# Gcg, Glucagon in Rattus norvegicus

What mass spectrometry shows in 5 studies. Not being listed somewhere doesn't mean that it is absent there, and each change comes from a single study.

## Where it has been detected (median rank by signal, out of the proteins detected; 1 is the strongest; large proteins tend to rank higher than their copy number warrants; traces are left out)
* INS-1 832/13 cells; rank 550 of 3200 (1 study)
* INS-1E cells; rank 2100 of 6300 (2 studies, 1100 to 3200)
* INS-1 cells; rank 3100 of 5000 (1 study)

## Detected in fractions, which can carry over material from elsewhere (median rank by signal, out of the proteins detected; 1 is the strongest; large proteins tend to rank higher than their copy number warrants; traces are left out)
* INS-1E cells, nucleus; rank 1300 of 9300 (1 study)
* INS-1E cells, membranes; rank 1800 of 9300 (1 study)

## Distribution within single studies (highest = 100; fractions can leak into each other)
* fractions of INS-1E cells: nucleus 100, membranes 44, whole 20, cytoplasm 1

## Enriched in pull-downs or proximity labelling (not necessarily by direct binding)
* streptavidin pull-downs of pacSph-labelled sphingolipid-protein complexes from Sgpl1-knockout rat Ins1E cells | UV crosslinking vs no UV, after pacSph labelling | 25× (n=4, technical repeats)

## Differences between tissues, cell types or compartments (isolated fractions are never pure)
* Rattus norvegicus INS-1E cells | cytoplasm vs total lysate | 22× lower (n=3)
* Rattus norvegicus INS-1E cells | membrane fraction vs total lysate | 1.7× higher (n=3)
* Rattus norvegicus INS-1E cells | nucleus vs total lysate | 4.5× higher (n=3)